**Proteins co-purifying with tagged Paf1L from whole adult Drosophila melanogaster**

Paf1L is a testis-specific paralog of Paf1, a core subunit of the Polymerase Associated Factor 1 complex that accompanies RNA polymerase II during transcription. Together with other paralogs, it forms a germline complex (tPAF) required for proper transcription termination in spermatocytes. Flies carrying a FLAG-tagged Paf1L knock-in were ground whole, and anti-FLAG immunoprecipitates were compared with those from flies expressing a FLAG-V5-GFP protein with a nuclear localization signal.

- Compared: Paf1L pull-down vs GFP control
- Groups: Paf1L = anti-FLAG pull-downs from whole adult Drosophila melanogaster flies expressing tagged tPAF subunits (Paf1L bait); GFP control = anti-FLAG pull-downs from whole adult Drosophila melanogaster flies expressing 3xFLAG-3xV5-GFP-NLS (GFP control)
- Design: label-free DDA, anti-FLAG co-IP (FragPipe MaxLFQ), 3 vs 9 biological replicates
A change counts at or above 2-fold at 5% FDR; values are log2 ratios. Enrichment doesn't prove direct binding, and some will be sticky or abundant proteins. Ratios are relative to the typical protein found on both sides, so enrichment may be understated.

Of 663 proteins tested, 1 was enriched.

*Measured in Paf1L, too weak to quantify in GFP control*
Gene,Protein,Replicates detected
Cdc73L,AT02754p,3/3

The protein passing the enrichment test is Cdc73L, a paralog of the PAF1C subunit Cdc73 and a fellow tPAF member, which was detected only with the Paf1L bait. Because the lysate comes from whole flies, the testis-specific complex makes up a small share of the input, which limits how many partners can be seen.